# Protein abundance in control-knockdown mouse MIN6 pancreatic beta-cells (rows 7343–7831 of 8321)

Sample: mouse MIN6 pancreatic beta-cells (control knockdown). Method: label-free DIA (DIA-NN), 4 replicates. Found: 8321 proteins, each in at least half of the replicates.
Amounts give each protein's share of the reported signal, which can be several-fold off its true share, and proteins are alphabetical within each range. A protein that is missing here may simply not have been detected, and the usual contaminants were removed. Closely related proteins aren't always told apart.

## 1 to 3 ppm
• 1110065P20Rik
• 2310061I04Rik
• Aagab
• Abca1
• Abca8b
• Abcc10
• Abhd17b
• Abhd17c
• Ace
• Acot7
• Actn3
• Acvr2a
• Adam15
• Adamts17
• Adck2
• Adcy6
• Aebp1
• Aebp2
• Agt
• Airim
• Aktip
• Alkbh1
• Amer2
• Ankrd49
• Aoc1
• Ap4s1
• Ap5s1
• Aplf
• Apobec3
• Aptx
• Aqp11
• Arf2
• Arg2
• Arhgef5
• Arid4a
• Arl10
• Armc5
• Arrdc1
• Asf1a
• Asnsd1
• Asxl2
• Atcay
• Atxn1l
• B3gnt9
• Bak1
• Bmal1
• Bola3
• Borcs6
• C4b
• Ca10
• Camlg
• Cartpt
• Casp2
• Cbx6
• Cbx8
• Cc2d2a
• Ccdc137
• Ccnb1
• Ccnc
• Ccnl2
• Cd200
• Cdc42ep4
• Cdhr5
• Cdk14
• Cdk17
• Cdkn2aipnl
• Cemip
• Cep44
• Cep83
• Cfap410
• Cgrrf1
• Chchd7
• Chlsn
• Chml
• Cinp
• Cir1
• Ckap2l
• Cks1b
• Clec16a
• Cluap1
• Clvs1
• Cnbp
• Cnot6
• Cntln
• Cntnap2
• COA4
• Commd6
• Coro2a
• Cox10
• Cox19
• Cox6c
• Cpap
• Cpeb3
• Cradd
• Creb3
• Cript
• Crlf3
• Cry1
• Cspp1
• Cstpp1
• Cyp39a1
• Dcp1b
• Dcxr
• Dennd4a
• Depdc7
• Dgcr6
• Dipk1a
• Dmtf1
• Dnajc4
• Dstyk
• Dtx3
• Dus1l
• Dusp10
• Dusp22
• Dusp28
• Dusp4
• Dync1i1
• E2f4
• Eaf1
• Eef1akmt4
• Efna5
• Eif2ak4
• Elf3
• Elovl5
• Enpp1
• Fam118b
• Fam8a1
• Fastk
• Fbh1
• Fbln5
• Fbxl18
• Fbxl4
• Fbxo27
• Fbxo45
• Fbxw5
• Fchsd1
• Fez2
• Fggy
• Fhl1
• Fkbpl
• Fktn
• Fmc1
• Fn3k
• Folr1
• Fosl2
• Foxk1
• Foxo1
• Foxp1
• Frmpd4
• Gabpb1
• Galr1
• Gas2l3
• Gas8
• Get1
• Gfod1
• Gfod2
• Ggnbp2
• Gid4
• Git2
• Gpbp1
• Gpn2
• Gramd2a
• Grcc10
• Gtpbp2
• Habp4
• Haspin
• Haus7
• Hcn2
• Hfe
• Hmg20b
• Homer3
• Hps6
• Hykk
• Ifrd2
• Ift43
• Iftap
• Ildr1
• Ilrun
• Ing2
• Ing5
• Intu
• Ipp
• Iqsec3
• Jph3
• Kcnh6
• Kiaa0319
• Kif19
• Klhl26
• Klhl4
• Kmt2e
• L3mbtl2
• Limd2
• Lingo1
• Lpin2
• Lrfn3
• Lrp1
• Lrrcc1
• Lsm12
• Lzts2
• Macir
• Mad2l2
• Mapkap1
• Mast2
• Maz
• Mbd1
• Mbnl3
• Mbtd1
• Med19
• Megf9
• Mettl23
• Mex3c
• Mfsd3
• Mis12
• Mllt10
• Mlxip
• Mmadhc
• Moap1
• Mphosph9
• Msl1
• Msl2
• Myd88
• Myorg
• N4bp2
• Naaa
• Nab1
• Nadsyn1
• Nalcn
• Nat14
• Nat8f1
• Nbeal1
• Ncoa1
• Ncoa6
• Ndst2
• Nebl
• Neu3
• Nhp2
• Nlgn4l
• Nlk
• Nnat
• Nova2
• Nphp1
• Npl
• Nr2f6
• Nrip3
• Nrp1
• Nsl1
• Nsmaf
• Nudt13
• Nus1
• Nxpe3
• Obi1
• Ophn1
• Pak6
• Palm
• Parvb
• Patz1
• Pbx1
• Pcdh1
• Pcgf6
• Pclaf
• Pcnx1
• Pdcd2l
• Pdik1l
• Pdrg1
• Pex39
• Phldb1
• Pias1
• Pias2
• Pik3cb
• Pinx1
• Pipox
• Pkdcc
• Pkia
• Pknox1
• Plekhm3
• Plpp1
• Plpp2
• Pmm1
• Pms2
• Pnkd
• Polm
• Postn
• Ppm1d
• Ppp1r13b
• Ppp1r15b
• Prelid3b
• Prkrip1
• Prr11
• Psmb8
• Psrc1
• Ptpn12
• Ptpn21
• Pus7l
• Pwwp3b
• Q9CWB7 (Glutaredoxin-like protein C5orf63 homolog)
• Rab25
• Rab8b
• Rad51b
• Rapgef2
• Rbks
• Rbl1
• Rev3l
• Rfxank
• Rnaseh1
• Rnf10
• Rnf11
• Rnf126
• Rnf149
• Rnf157
• Rnf170
• Ropn1l
• rp9
• Rpap2
• Rpl29
• Rpp38
• Rragd
• Rtkn2
• Runx1t1
• Sanbr
• Sclt1
• Scml4
• Sdk1
• Senp6
• Sergef
• Serpinb8
• Setd6
• Sgk3
• Sh3bp1
• Sh3d21
• Shf
• Sirt1
• Sirt7
• Six4
• Ska1
• Ski
• Skil
• Slc25a14
• Slc30a4
• Slc36a4
• Slc39a11
• Slc39a7
• Slc8a2
• Smtn
• Snx15
• Sobp
• Spire1
• Spop
• Srebf1
• Ss18
• Ss18l2
• Stc1
• Stx2
• Supt3
• Supt7l
• Syn3
• Syt14
• Syt9
• Taf12
• Taf8
• Talpid3
• Tbc1d31
• Tcf19
• Tctn2
• Tdrp
• Tedc2
• Thap1
• Thap4
• Tlcd1
• Tlnrd1
• Tmc6
• Tmco6
• Tmem106a
• Tmem126b
• Tmem160
• Tmem184c
• TMEM229B
• Tmtc2
• Tnfrsf23
• Tnip1
• Traf3ip1
• Trim26
• Trim37
• Trim44
• Trit1
• Tsc22d1
• Ttc9
• Ttyh3
• Tubb1
• Txndc9
• Txnl4b
• Ube2f
• Ubl3
• Ucn3
• Ugt2b35
• Urgcp
• Usp18
• Ust
• Utp14b
• Vangl1
• Vgll4
• Wasf3
• Wdr73
• Ybey
• Yipf2
• Yy1
• Zbtb10
• Zbtb14
• Zbtb2
• Zbtb21
• Zc2hc1c
• Zdhhc20
• Zdhhc4
• Zdhhc7
• Zfand2b
• Zfp111
• Zfp827
• Zmym5
• Znf22
• Znf428
• Znf451
• Znf496
• Znf609
• Znf639
• Znf746
• Znf771

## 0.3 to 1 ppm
• Arid5b
• Atg14
• Atg16l2
• Bach1
• Brinp2
• C1qtnf6
• Cacul1
• Caskin1
• Cby1
• Ccndbp1
• Celsr1
• Cep72
• Chek1
• Cmc4
• Cmtm6
• Dpy19l4
• Dzank1
• Edrf1
• Faim
• Fancc
• Fndc1
• Gabarap
• Gna12
• Gpn1
• Grid1
• Leng9
• Magi3
• Mblac1
• Mis18bp1
• Mpc1
• Mpg
• Mppe1
• Nhsl3
• Ogfod2
• Pard6g
• Pcdhgc4
• Phospho2
• Plekhh2
• Plekhm1
• Ppp2r3c
• Pradc1
• Ptpdc1
• Rad51d
• Reps2
• Rilpl1
• Rpgrip1l
• Secisbp2
• Secisbp2l
• Setdb2
• Shb
• Slc16a3
• Slc25a28
• Steap2
• Stxbp4
• Syne3
• Taar1
• Tgfb1
• Tmem109
• Tppp3
• Tusc1
• Wrap73
• Xlr
• Zfp9
• Zfx